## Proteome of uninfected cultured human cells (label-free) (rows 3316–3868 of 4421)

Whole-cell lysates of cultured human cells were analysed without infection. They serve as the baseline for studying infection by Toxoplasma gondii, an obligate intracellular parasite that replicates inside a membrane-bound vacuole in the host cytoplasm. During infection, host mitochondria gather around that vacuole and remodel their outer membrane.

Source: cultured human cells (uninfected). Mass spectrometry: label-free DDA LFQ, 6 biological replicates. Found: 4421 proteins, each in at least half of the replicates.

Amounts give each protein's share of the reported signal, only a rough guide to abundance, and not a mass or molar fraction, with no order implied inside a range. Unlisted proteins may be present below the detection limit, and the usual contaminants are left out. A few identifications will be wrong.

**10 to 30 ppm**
- AASS – Alpha-aminoadipic semialdehyde synthase, mitochondrial
- ACOX1 – Peroxisomal acyl-coenzyme A oxidase 1
- ACSL1 – Long-chain-fatty-acid--CoA ligase 1
- ACTR8 – Actin-related protein 8
- ADPGK – ADP-dependent glucokinase
- AKAP17A – A-kinase anchor protein 17A
- AKAP9 – A-kinase anchor protein 9
- ALG5 – Dolichyl-phosphate beta-glucosyltransferase
- ALKBH3 – Alpha-ketoglutarate-dependent dioxygenase alkB homolog 3
- ANKRD39 – Ankyrin repeat domain-containing protein 39
- ANKRD40 – Ankyrin repeat domain-containing protein 40
- ARFGEF1 – Brefeldin A-inhibited guanine nucleotide-exchange protein 1
- ARID1B – AT-rich interactive domain-containing protein 1B
- ARID3A – AT-rich interactive domain-containing protein 3A
- ARID4B – AT-rich interactive domain-containing protein 4B
- ARIH2 – E3 ubiquitin-protein ligase ARIH2
- ARMCX3 – Armadillo repeat-containing X-linked protein 3
- ASCC1 – Activating signal cointegrator 1 complex subunit 1
- ASCC3 – Activating signal cointegrator 1 complex subunit 3
- ATG16L1 – Autophagy-related protein 16-1
- ATP2B4 – Plasma membrane calcium-transporting ATPase 4
- B4GAT1 – Beta-1,4-glucuronyltransferase 1
- BAG4 – BAG family molecular chaperone regulator 4
- BAG5 – BAG family molecular chaperone regulator 5
- BCAT1 – Branched-chain-amino-acid aminotransferase, cytosolic
- BCR – Breakpoint cluster region protein
- BLTP3A – Bridge-like lipid transfer protein family member 3A
- C15orf40 – UPF0235 protein C15orf40
- CAMK2G – Calcium/calmodulin-dependent protein kinase type II subunit gamma
- CASP2 – Caspase-2
- CASP7 – Caspase-7
- CBX2 – Chromobox protein homolog 2
- CCDC25 – Coiled-coil domain-containing protein 25
- CCDC50 – Coiled-coil domain-containing protein 50
- CDC42BPA – Serine/threonine-protein kinase MRCK alpha
- CDKN2AIPNL – CDKN2AIP N-terminal-like protein
- CDKN2C – Cyclin-dependent kinase 4 inhibitor C
- CHD7 – Chromodomain-helicase-DNA-binding protein 7
- CLN5 – Bis(monoacylglycero)phosphate synthase CLN5
- CLN6 – Ceroid-lipofuscinosis neuronal protein 6
- CMC2 – COX assembly mitochondrial protein 2 homolog
- CNOT4 – CCR4-NOT transcription complex subunit 4
- COG1 – Conserved oligomeric Golgi complex subunit 1
- COL6A1 – Collagen alpha-1(VI) chain
- COQ5 – 2-methoxy-6-polyprenyl-1,4-benzoquinol methylase, mitochondrial
- COX20 – Cytochrome c oxidase assembly protein COX20, mitochondrial
- CRLF3 – Cytokine receptor-like factor 3
- CRTAP – Cartilage-associated protein
- CXXC1 – CXXC-type zinc finger protein 1
- DACH1 – Dachshund homolog 1
- DHODH – Dihydroorotate dehydrogenase (quinone), mitochondrial
- DIAPH2 – Protein diaphanous homolog 2
- DIP2B – Disco-interacting protein 2 homolog B
- DSC2 – Desmocollin-2
- DYNC2H1 – Cytoplasmic dynein 2 heavy chain 1
- DYNLT1 – Dynein light chain Tctex-type 1
- ECT2 – Protein ECT2
- EHMT1 – Histone-lysine N-methyltransferase EHMT1
- EIF4EBP2 – Eukaryotic translation initiation factor 4E-binding protein 2
- EMC6 – ER membrane protein complex subunit 6
- ERC1 – ELKS/Rab6-interacting/CAST family member 1
- EYA3 – Protein phosphatase EYA3
- FADD – FAS-associated death domain protein
- FAM114A2 – Protein FAM114A2
- FKBP7 – Peptidyl-prolyl cis-trans isomerase FKBP7
- FLAD1 – FAD synthase
- FNBP1 – Formin-binding protein 1
- GAK – Cyclin-G-associated kinase
- GALM – Galactose mutarotase
- GATB – Glutamyl-tRNA(Gln) amidotransferase subunit B, mitochondrial
- GATD1 – Glutamine amidotransferase-like class 1 domain-containing protein 1
- GEMIN7 – Gem-associated protein 7
- GLB1 – Beta-galactosidase
- GMDS – GDP-mannose 4,6 dehydratase
- GMPPA – Mannose-1-phosphate guanylyltransferase regulatory subunit alpha
- GNA13 – Guanine nucleotide-binding protein subunit alpha-13
- GNE – Bifunctional UDP-N-acetylglucosamine 2-epimerase/N-acetylmannosamine kinase
- GOLPH3L – Golgi phosphoprotein 3-like
- GPATCH11 – G patch domain-containing protein 11
- GPX8 – Probable glutathione peroxidase 8
- GTF2E2 – Transcription initiation factor IIE subunit beta
- GTF2H1 – General transcription factor IIH subunit 1
- GTPBP8 – GTP-binding protein 8
- GYS1 – Glycogen [starch] synthase, muscle
- HIP1 – Huntingtin-interacting protein 1
- HLA-C – HLA class I histocompatibility antigen, C alpha chain
- HS2ST1 – Heparan sulfate 2-O-sulfotransferase 1
- IFT74 – Intraflagellar transport protein 74 homolog
- IKBIP – Inhibitor of nuclear factor kappa-B kinase-interacting protein
- IMPACT – Protein IMPACT
- INIP – SOSS complex subunit C
- INTS13 – Integrator complex subunit 13
- IPO8 – Importin-8
- IQGAP2 – Ras GTPase-activating-like protein IQGAP2
- ISCU – Iron-sulfur cluster assembly enzyme ISCU
- ITSN2 – Intersectin-2
- KCTD15 – BTB/POZ domain-containing protein KCTD15
- KDM2A – Lysine-specific demethylase 2A
- KIF14 – Kinesin-like protein KIF14
- KIF1B – Kinesin-like protein KIF1B
- KNL1 – Outer kinetochore KNL1 complex subunit KNL1
- LGALSL – Galectin-related protein
- LRRC41 – Leucine-rich repeat-containing protein 41
- LRRFIP2 – Leucine-rich repeat flightless-interacting protein 2
- M0QYT0 – RRM domain-containing protein
- MAP1LC3B/MAP1LC3B2 – Microtubule-associated protein 1 light chain 3 beta
- MAP2K3 – Dual specificity mitogen-activated protein kinase kinase 3
- MAPKAPK2 – MAP kinase-activated protein kinase 2
- MAPKAPK3 – MAP kinase-activated protein kinase 3
- MARK3 – MAP/microtubule affinity-regulating kinase 3
- MED20 – Mediator of RNA polymerase II transcription subunit 20
- METTL1 – tRNA (guanine-N(7)-)-methyltransferase
- MGA – MAX gene-associated protein
- MICAL3 – [F-actin]-monooxygenase MICAL3
- MLLT11 – Protein AF1q
- MOCS2 – Molybdopterin synthase catalytic subunit
- MORC2 – ATPase MORC2
- MRPL35 – Large ribosomal subunit protein bL35m
- MSTO1 – Protein misato homolog 1
- MTA3 – Metastasis-associated protein MTA3
- MTFP1 – Mitochondrial fission process protein 1
- MZT2A – Mitotic-spindle organizing protein 2A
- NAA30 – N-alpha-acetyltransferase 30
- NDC80 – Kinetochore protein NDC80 homolog
- NFKB1 – Nuclear factor NF-kappa-B p105 subunit
- NOP9 – Nucleolar protein 9
- NOTCH2 – Neurogenic locus notch homolog protein 2
- NSMCE1 – Non-structural maintenance of chromosomes element 1 homolog
- NSMCE2 – E3 SUMO-protein ligase NSE2
- NUFIP1 – FMR1-interacting protein NUFIP1
- NUMB – Protein numb homolog
- OBSL1 – Obscurin-like protein 1
- PCYT1A – Choline-phosphate cytidylyltransferase A
- PDCD2 – Programmed cell death protein 2
- PDCL – Phosducin-like protein
- PDRG1 – p53 and DNA damage-regulated protein 1
- PGGT1B – Geranylgeranyl transferase type-1 subunit beta
- PHRF1 – PHD and RING finger domain-containing protein 1
- POLR1F – DNA-directed RNA polymerase I subunit RPA43
- POLR3F – DNA-directed RNA polymerase III subunit RPC6
- POP4 – Ribonuclease P protein subunit p29
- PPM1B – Protein phosphatase 1B
- PSMG2 – Proteasome assembly chaperone 2
- PTPN2 – Tyrosine-protein phosphatase non-receptor type 2
- PTRH1 – Peptidyl-tRNA hydrolase
- PURB – Transcriptional regulator protein Pur-beta
- QTRT1 – Queuine tRNA-ribosyltransferase catalytic subunit 1
- RAD23A – UV excision repair protein RAD23 homolog A
- RALB – Ras-related protein Ral-B
- RBM15B – Putative RNA-binding protein 15B
- RBM4B – RNA-binding protein 4B
- REEP4 – Receptor expression-enhancing protein 4
- RGPD3 – RanBP2-like and GRIP domain-containing protein 3
- RIMOC1 – RAB7A-interacting MON1-CCZ1 complex subunit 1
- RIOK2 – Serine/threonine-protein kinase RIO2
- RIPK1 – Receptor-interacting serine/threonine-protein kinase 1
- RLIG1 – RNA ligase 1
- RNASEH1 – Ribonuclease H1
- RPS6KA1 – Ribosomal protein S6 kinase alpha-1
- RPS6KB1 – Ribosomal protein S6 kinase beta-1
- RSBN1L – Lysine-specific demethylase RSBN1L
- SAMM50 – Sorting and assembly machinery component 50 homolog
- SAP130 – Histone deacetylase complex subunit SAP130
- SCARB2 – Lysosome membrane protein 2
- SCYL1 – N-terminal kinase-like protein
- SCYL2 – SCY1-like protein 2
- SEL1L – Protein sel-1 homolog 1
- SEM1 – 26S proteasome complex subunit SEM1
- SESN2 – Sestrin-2
- SKIC2 – Superkiller complex protein 2
- SLC35F6 – Solute carrier family 35 member F6
- SLC39A14 – Metal cation symporter ZIP14
- SMIM20 – Small integral membrane protein 20
- SOAT1 – Sterol O-acyltransferase 1
- SPOUT1 – 28S rRNA (uridine-N(3))-methyltransferase
- SREK1IP1 – Protein SREK1IP1
- STX8 – Syntaxin-8
- SUMO3 – Small ubiquitin-related modifier 3
- TAF8 – Transcription initiation factor TFIID subunit 8
- TAOK1 – Serine/threonine-protein kinase TAO1
- TARBP2 – RISC-loading complex subunit TARBP2
- TATDN3 – Deoxyribonuclease TATDN3
- TAX1BP1 – Tax1-binding protein 1
- TCF20 – Transcription factor 20
- TENT4B – Terminal nucleotidyltransferase 4B
- TFAP4 – Transcription factor AP-4
- TIMM17B – Mitochondrial import inner membrane translocase subunit Tim17-B
- TLE4 – Transducin-like enhancer protein 4
- TMED7 – Transmembrane emp24 domain-containing protein 7
- TMEM106B – Transmembrane protein 106B
- TMEM30A – Cell cycle control protein 50A
- TMSB4X – Thymosin beta-4
- TOE1 – Target of EGR1 protein 1
- TOLLIP – Toll-interacting protein
- TOR1AIP2 – Torsin-1A-interacting protein 2
- TPRKB – EKC/KEOPS complex subunit TPRKB
- TRIP4 – Activating signal cointegrator 1
- TSC22D2 – TSC22 domain family protein 2
- TSR3 – 18S rRNA aminocarboxypropyltransferase
- TTC27 – Tetratricopeptide repeat protein 27
- UBE2E1 – Ubiquitin-conjugating enzyme E2 E1
- UBE3A – Ubiquitin-protein ligase E3A
- UQCC4 – Ubiquinol-cytochrome c reductase complex assembly factor 4
- USF2 – Upstream stimulatory factor 2
- USP1 – Ubiquitin carboxyl-terminal hydrolase 1
- USP24 – Ubiquitin carboxyl-terminal hydrolase 24
- WASH3P/WASH2P/WASHC1 – Putative WAS protein family homolog 3
- WDR26 – WD repeat-containing protein 26
- WDR73 – Integrator complex assembly factor WDR73
- WNK2 – Serine/threonine-protein kinase WNK2
- XPC – DNA repair protein complementing XP-C cells
- YTHDF1 – YTH domain-containing family protein 1
- ZFAND1 – AN1-type zinc finger protein 1
- ZFAND5 – AN1-type zinc finger protein 5
- ZMYM3 – Zinc finger MYM-type protein 3
- ZNF318 – Zinc finger protein 318
- ZNF579 – Zinc finger protein 579
- ZNHIT3 – Zinc finger HIT domain-containing protein 3

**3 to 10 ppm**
- AAK1 – Uncharacterized protein FLJ45252
- ABCB7 – Iron-sulfur clusters transporter ABCB7, mitochondrial
- ABHD11 – sn-1-specific diacylglycerol lipase ABHD11
- ABI2 – Abl interactor 2
- ABLIM1 – Actin-binding LIM protein 1
- ACD – Adrenocortical dysplasia protein homolog
- ACP2 – Lysosomal acid phosphatase
- ACTR5 – Actin-related protein 5
- ADAM9 – Disintegrin and metalloproteinase domain-containing protein 9
- ADD2 – Beta-adducin
- AFG2B – ATPase family gene 2 protein homolog B
- AIF1L – Allograft inflammatory factor 1-like
- AMBRA1 – Activating molecule in BECN1-regulated autophagy protein 1
- ANAPC16 – Anaphase-promoting complex subunit 16
- ANKS1A – Ankyrin repeat and SAM domain-containing protein 1A
- AP2A2 – AP-2 complex subunit alpha-2
- APOBEC3C – DNA dC->dU-editing enzyme APOBEC-3C
- APOO – MICOS complex subunit MIC26
- APTX – Aprataxin
- ARHGAP1 – Rho GTPase-activating protein 1
- ARMT1 – Damage-control phosphatase ARMT1
- ARNT – Aryl hydrocarbon receptor nuclear translocator
- ASF1A – Histone chaperone ASF1A
- ATF7IP – Activating transcription factor 7-interacting protein 1
- ATP1B1 – Sodium/potassium-transporting ATPase subunit beta-1
- BCAT2 – Branched-chain-amino-acid aminotransferase, mitochondrial
- BET1 – BET1 homolog
- BIRC5 – Baculoviral IAP repeat-containing protein 5
- BLOC1S4 – Biogenesis of lysosome-related organelles complex 1 subunit 4
- BUB1 – Mitotic checkpoint serine/threonine-protein kinase BUB1
- C12orf57 – Protein C10
- C18orf21 – UPF0711 protein C18orf21
- C1D – Nuclear nucleic acid-binding protein C1D
- C1orf122 – Uncharacterized protein C1orf122
- C1orf198 – Uncharacterized protein C1orf198
- CACTIN – Splicing factor Cactin
- CAMLG – Guided entry of tail-anchored proteins factor CAMLG
- CAMSAP2 – Calmodulin-regulated spectrin-associated protein 2
- CARMIL2 – Capping protein, Arp2/3 and myosin-I linker protein 2
- CBL – E3 ubiquitin-protein ligase CBL
- CBLL1 – E3 ubiquitin-protein ligase Hakai
- CCDC93 – Coiled-coil domain-containing protein 93
- CCZ1/CCZ1B – Vacuolar fusion protein CCZ1 homolog
- CDC23 – Cell division cycle protein 23 homolog
- CDC42BPB – Serine/threonine-protein kinase MRCK beta
- CDC42EP4 – Cdc42 effector protein 4
- CDCA7 – Cell division cycle-associated protein 7
- CDKAL1 – Threonylcarbamoyladenosine tRNA methylthiotransferase
- CENPB – Major centromere autoantigen B
- CERT1 – Ceramide transfer protein
- CHCHD5 – Coiled-coil-helix-coiled-coil-helix domain-containing protein 5
- CIT – Citron Rho-interacting kinase
- CLASP1 – CLIP-associating protein 1
- CLASRP – CLK4-associating serine/arginine rich protein
- CLIP1 – CAP-Gly domain-containing linker protein 1
- CLP1 – Polyribonucleotide 5'-hydroxyl-kinase Clp1
- CLSPN – Claspin
- CMBL – Carboxymethylenebutenolidase homolog
- CMC4 – Cx9C motif-containing protein 4
- CNOT10 – CCR4-NOT transcription complex subunit 10
- CNPY3 – Protein canopy homolog 3
- COG6 – Conserved oligomeric Golgi complex subunit 6
- COMMD2 – COMM domain-containing protein 2
- COQ9 – Ubiquinone biosynthesis protein COQ9, mitochondrial
- CRELD2 – Protein disulfide isomerase CRELD2
- CTDP1 – RNA polymerase II subunit A C-terminal domain phosphatase
- CTPS2 – CTP synthase 2
- CTSA – Lysosomal protective protein
- CTTNBP2NL – CTTNBP2 N-terminal-like protein
- CXorf38 – Uncharacterized protein CXorf38
- DAP – Death-associated protein 1
- DCK – Deoxycytidine kinase
- DDAH2 – Putative hydrolase DDAH2
- DERPC – Decreased expression in renal and prostate cancer protein
- DHTKD1 – 2-oxoadipate dehydrogenase complex component E1
- DHX57 – Putative ATP-dependent RNA helicase DHX57
- DIAPH3 – Protein diaphanous homolog 3
- DNAH5 – Dynein axonemal heavy chain 5
- DNAJB12 – DnaJ homolog subfamily B member 12
- DNAJC17 – DnaJ homolog subfamily C member 17
- DNAJC21 – DnaJ homolog subfamily C member 21
- DPCD – Protein DPCD
- DTNBP1 – Dysbindin
- DUSP12 – Dual specificity protein phosphatase 12
- DYNLL2 – Dynein light chain 2, cytoplasmic
- ECE1 – Endothelin-converting enzyme 1
- ELL – RNA polymerase II elongation factor ELL
- ELP3 – Elongator complex protein 3
- ENDOG – Endonuclease G, mitochondrial
- ENPP1 – Ectonucleotide pyrophosphatase/phosphodiesterase family member 1
- EPS15 – Epidermal growth factor receptor substrate 15
- ERBIN – Erbin
- EXO1 – Exonuclease 1
- EXOC2 – Exocyst complex component 2
- EXOC5 – Exocyst complex component 5
- EXOC6 – Exocyst complex component 6
- FAH – Fumarylacetoacetase
- FAM107B – Protein FAM107B
- FAM120B – Constitutive coactivator of peroxisome proliferator-activated receptor gamma
- FAM76B – Protein FAM76B
- FAR1 – Fatty acyl-CoA reductase 1
- FBRS – Probable fibrosin-1
- FCF1 – rRNA-processing protein FCF1 homolog
- FDX2 – Ferredoxin-2, mitochondrial
- FIS1 – Mitochondrial fission 1 protein
- FLVCR1 – Choline/ethanolamine transporter FLVCR1
- FNDC3A – Fibronectin type-III domain-containing protein 3A
- FTSJ1 – tRNA (cytidine(32)/guanosine(34)-2'-O)-methyltransferase
- GCC1 – GRIP and coiled-coil domain-containing protein 1
- GGA2 – ADP-ribosylation factor-binding protein GGA2
- GGPS1 – Geranylgeranyl pyrophosphate synthase
- GHITM – Growth hormone-inducible transmembrane protein
- GLE1 – mRNA export factor GLE1
- GM2A – Ganglioside GM2 activator
- GOLGA4 – Golgin subfamily A member 4
- GOLM1 – Golgi membrane protein 1
- GOLPH3 – Golgi phosphoprotein 3
- GPRIN1 – G protein-regulated inducer of neurite outgrowth 1
- GTPBP3 – 5-taurinomethyluridine-[tRNA] synthase subunit GTPB3, mitochondrial
- H3BN98 – 40S ribosomal protein S15a
- HAUS8 – HAUS augmin-like complex subunit 8
- HDHD3 – Haloacid dehalogenase-like hydrolase domain-containing protein 3
- HECTD3 – E3 ubiquitin-protein ligase HECTD3
- HEXA – Beta-hexosaminidase subunit alpha
- HIF1AN – Hypoxia-inducible factor 1-alpha inhibitor
- HRAS – GTPase HRas
- IFNGR1 – Interferon gamma receptor 1
- IFT81 – Intraflagellar transport protein 81 homolog
- INF2 – Inverted formin-2
- INTS1 – Integrator complex subunit 1
- IRF3 – Interferon regulatory factor 3
- ISCA2 – Iron-sulfur cluster assembly 2 homolog, mitochondrial
- ITM2B – Integral membrane protein 2B
- ITPK1 – Inositol-tetrakisphosphate 1-kinase
- ITSN1 – Intersectin-1
- KDM3A – Lysine-specific demethylase 3A
- KIAA1191 – Putative monooxygenase p33MONOX
- KIDINS220 – Kinase D-interacting substrate of 220 kDa
- KIF3A – Kinesin-like protein KIF3A
- KTI12 – Protein KTI12 homolog
- L2HGDH – L-2-hydroxyglutarate dehydrogenase, mitochondrial
- LAMC1 – Laminin subunit gamma-1
- LANCL1 – Glutathione S-transferase LANCL1
- LCLAT1 – Lysocardiolipin acyltransferase 1
- LCMT1 – Leucine carboxyl methyltransferase 1
- LLGL1 – Lethal(2) giant larvae protein homolog 1
- LLPH – Protein LLP homolog
- LNPK – Endoplasmic reticulum junction formation protein lunapark
- LSS – Lanosterol synthase
- LYN – Tyrosine-protein kinase Lyn
- MAPT – Microtubule-associated protein tau
- MCM10 – Protein MCM10 homolog
- MED10 – Mediator of RNA polymerase II transcription subunit 10
- MED11 – Mediator of RNA polymerase II transcription subunit 11
- MED12 – Mediator of RNA polymerase II transcription subunit 12
- MED14 – Mediator of RNA polymerase II transcription subunit 14
- MED8 – Mediator of RNA polymerase II transcription subunit 8
- MEMO1 – Protein MEMO1
- METTL14 – N(6)-adenosine-methyltransferase non-catalytic subunit METTL14
- MICU1 – Calcium uptake protein 1, mitochondrial
- MINPP1 – Multiple inositol polyphosphate phosphatase 1
- MLLT1 – Protein ENL
- MLST8 – Target of rapamycin complex subunit LST8
- MMACHC – Cyanocobalamin reductase / alkylcobalamin dealkylase
- MPLKIP – M-phase-specific PLK1-interacting protein
- MRGBP – MRG/MORF4L-binding protein
- MRPL10 – Large ribosomal subunit protein uL10m
- MSH3 – DNA mismatch repair protein Msh3
- MTERF3 – Transcription termination factor 3, mitochondrial
- MTOR – Serine/threonine-protein kinase mTOR
- MVD – Diphosphomevalonate decarboxylase
- NADK2 – NAD kinase 2, mitochondrial
- NAGLU – Alpha-N-acetylglucosaminidase
- NCBP2AS2 – Protein NCBP2AS2
- NDE1 – Nuclear distribution protein nudE homolog 1
- NEDD1 – Protein NEDD1
- NEPRO – Nucleolus and neural progenitor protein
- NFKBIB – NF-kappa-B inhibitor beta
- NFXL1 – NF-X1-type zinc finger protein NFXL1
- NKIRAS2 – NF-kappa-B inhibitor-interacting Ras-like protein 2
- NME7 – Nucleoside diphosphate kinase homolog 7
- NRBP1 – Nuclear receptor-binding protein
- NSL1 – Kinetochore-associated protein NSL1 homolog
- NSMCE4A – Non-structural maintenance of chromosomes element 4 homolog A
- NUDCD3 – NudC domain-containing protein 3
- NUDT12 – NAD-capped RNA hydrolase NUDT12
- NUDT2 – Bis(5'-nucleosyl)-tetraphosphatase [asymmetrical]
- NUF2 – Kinetochore protein Nuf2
- NUP160 – Nuclear pore complex protein Nup160
- NUP42 – Nucleoporin NUP42
- OS9 – Protein OS-9
- OSBPL3 – Oxysterol-binding protein-related protein 3
- OTUD4 – OTU domain-containing protein 4
- PAAF1 – Proteasomal ATPase-associated factor 1
- PAK1 – Serine/threonine-protein kinase PAK 1
- PALM2AKAP2 – PALM2-AKAP2 fusion protein
- PARD3 – Partitioning defective 3 homolog
- PARD6B – Partitioning defective 6 homolog beta
- PAXX – Protein PAXX
- PCNT – Pericentrin
- PCYT2 – Ethanolamine-phosphate cytidylyltransferase
- PDE6D – Retinal rod rhodopsin-sensitive cGMP 3',5'-cyclic phosphodiesterase subunit delta
- PDK3 – [Pyruvate dehydrogenase (acetyl-transferring)] kinase isozyme 3, mitochondrial
- PDZD11 – PDZ domain-containing protein 11
- PFKFB3 – 6-phosphofructo-2-kinase/fructose-2,6-bisphosphatase 3
- PHACTR4 – Phosphatase and actin regulator 4
- PHF14 – PHD finger protein 14
- PIGS – GPI-anchor transamidase component PIGS
- PIK3R4 – Phosphoinositide 3-kinase regulatory subunit 4
- PIP4K2A – Phosphatidylinositol 5-phosphate 4-kinase type-2 alpha
- PKP2 – Plakophilin-2
- PNISR – Arginine/serine-rich protein PNISR
- PNKP – Bifunctional polynucleotide phosphatase/kinase
- POLB – DNA polymerase beta
- POLR3G – DNA-directed RNA polymerase III subunit RPC7
- POMK – Protein O-mannose kinase
- PPP1R11 – E3 ubiquitin-protein ligase PPP1R11
- PPP3R1 – Calcineurin subunit B type 1
- PRKAB1 – 5'-AMP-activated protein kinase subunit beta-1
- PRKRIP1 – PRKR-interacting protein 1
- PROSER2 – Proline and serine-rich protein 2
- PTGFRN – Prostaglandin F2 receptor negative regulator
- PXN – Paxillin
- QNG1 – Queuosine 5'-phosphate N-glycosylase/hydrolase
- QRSL1 – Glutamyl-tRNA(Gln) amidotransferase subunit A, mitochondrial
- RAB5B – Ras-related protein Rab-5B
- RABEPK – Rab9 effector protein with kelch motifs
- RAC3 – Ras-related C3 botulinum toxin substrate 3
- RAF1 – RAF proto-oncogene serine/threonine-protein kinase
- RAI1 – Retinoic acid-induced protein 1
- RAVER2 – Ribonucleoprotein PTB-binding 2
- RB1 – Retinoblastoma-associated protein
- RBBP9 – Serine hydrolase RBBP9
- RBM20 – RNA-binding protein 20
- RBMX2 – RNA-binding motif protein, X-linked 2
- REPIN1 – DNA-binding protein REPIN1
- RNF169 – E3 ubiquitin-protein ligase RNF169
- RPAP1 – RNA polymerase II-associated protein 1
- RRAS2 – Ras-related protein R-Ras2
- RTN4IP1 – NAD(P)H oxidoreductase RTN4IP1, mitochondrial
- RWDD1 – RWD domain-containing protein 1
- RWDD4 – RWD domain-containing protein 4
- SAMD1 – Sterile alpha motif domain-containing protein 1
- SAP30 – Histone deacetylase complex subunit SAP30
- SCAMP4 – Secretory carrier-associated membrane protein 4
- SEPTIN3 – Neuronal-specific septin-3
- SGF29 – SAGA-associated factor 29
- SHOC2 – Leucine-rich repeat protein SHOC-2
- SKIC3 – Superkiller complex protein 3
- SLAIN2 – SLAIN motif-containing protein 2
- SMAD2 – Mothers against decapentaplegic homolog 2
- SMAP2 – Stromal membrane-associated protein 2
- SMG9 – Nonsense-mediated mRNA decay factor SMG9
- SNCA – Alpha-synuclein
- SNUPN – Snurportin-1
- SNX18 – Sorting nexin-18
- SNX4 – Sorting nexin-4
- SPIN1 – Spindlin-1
- SRR – Serine racemase
- STK10 – Serine/threonine-protein kinase 10
- STX17 – Syntaxin-17
- SUOX – Sulfite oxidase, mitochondrial
- TADA3 – Transcriptional adapter 3
- TAF6 – Transcription initiation factor TFIID subunit 6
- TAF7 – Transcription initiation factor TFIID subunit 7
- TAOK2 – Serine/threonine-protein kinase TAO2
- TARBP1 – tRNA (guanosine(18)-2'-O)-methyltransferase TARBP1
- TASOR – Protein TASOR
- TASOR2 – Protein TASOR 2
- TATDN1 – Deoxyribonuclease TATDN1
- TBC1D23 – TBC1 domain family member 23
- TBCC – Tubulin-specific chaperone C
- TBL1XR1 – F-box-like/WD repeat-containing protein TBL1XR1
- TDRD3 – Tudor domain-containing protein 3
- TELO2 – Telomere length regulation protein TEL2 homolog
- TEX10 – Testis-expressed protein 10
- TM9SF3 – Transmembrane 9 superfamily member 3
- TMCO1 – Calcium load-activated calcium channel
- TMED4 – Transmembrane emp24 domain-containing protein 4
- TMED5 – Transmembrane emp24 domain-containing protein 5
- TMEM177 – Transmembrane protein 177
- TMEM214 – Transmembrane protein 214
- TMEM9/TMEM9B – Proton-transporting V-type ATPase complex assembly regulator TMEM9
- TMTC3 – Protein O-mannosyl-transferase TMTC3
- TMX3 – Protein disulfide-isomerase TMX3
- TNRC6B – Trinucleotide repeat-containing gene 6B protein
- TPMT – Thiopurine S-methyltransferase
- TRAM1 – Translocating chain-associated membrane protein 1
- TRAPPC8 – Trafficking protein particle complex subunit 8
- TRMT5 – tRNA (guanine(37)-N(1))-methyltransferase
- TRUB2 – Pseudouridylate synthase TRUB2, mitochondrial
- TSEN15 – tRNA-splicing endonuclease subunit Sen15
- TTC5 – Tetratricopeptide repeat protein 5
- TWNK – Twinkle mtDNA helicase
- UBAC2 – Ubiquitin-associated domain-containing protein 2
- UBE2Z – Ubiquitin-conjugating enzyme E2 Z
- UBE4A – Ubiquitin conjugation factor E4 A
- UBE4B – Ubiquitin conjugation factor E4 B
- UBN2 – Ubinuclein-2
- UNC119B – Protein unc-119 homolog B
- UNG – Uracil-DNA glycosylase
- UQCC3 – Ubiquinol-cytochrome-c reductase complex assembly factor 3
- UQCR10 – Cytochrome b-c1 complex subunit 9
- URB1 – Nucleolar pre-ribosomal-associated protein 1
- USP11 – Ubiquitin carboxyl-terminal hydrolase 11
- USP8 – Ubiquitin carboxyl-terminal hydrolase 8
- VAC14 – Protein VAC14 homolog
- VCPIP1 – Deubiquitinating protein VCPIP1
- VMA12 – Vacuolar ATPase assembly protein VMA12
- VMA22 – Vacuolar ATPase assembly protein VMA22
- VPS16 – Vacuolar protein sorting-associated protein 16 homolog
- VTI1A – Vesicle transport through interaction with t-SNAREs homolog 1A
- VWA8 – von Willebrand factor A domain-containing protein 8
- WDFY1 – WD repeat and FYVE domain-containing protein 1
- WDR4 – tRNA (guanine-N(7)-)-methyltransferase non-catalytic subunit WDR4
- WDR91 – WD repeat-containing protein 91
- WFS1 – Wolframin
- YAF2 – YY1-associated factor 2
- YBEY – Endoribonuclease YbeY
- YES1 – Tyrosine-protein kinase Yes
- ZBTB11 – Zinc finger and BTB domain-containing protein 11
- ZBTB21 – Zinc finger and BTB domain-containing protein 21
- ZBTB33 – Transcriptional regulator Kaiso
- ZC3H8 – Zinc finger CCCH domain-containing protein 8
- ZCCHC17 – Zinc finger CCHC domain-containing protein 17
- ZFP91 – E3 ubiquitin-protein ligase ZFP91
- ZFPL1 – Zinc finger protein-like 1
- ZGPAT – Zinc finger CCCH-type with G patch domain-containing protein
- ZMYM2 – Zinc finger MYM-type protein 2
- ZNF106 – Zinc finger protein 106
- ZNF148 – Zinc finger protein 148
- ZNF428 – Zinc finger protein 428
- ZNF629 – Zinc finger protein 629
- ZNF687 – Zinc finger protein 687
- ZNF768 – Zinc finger protein 768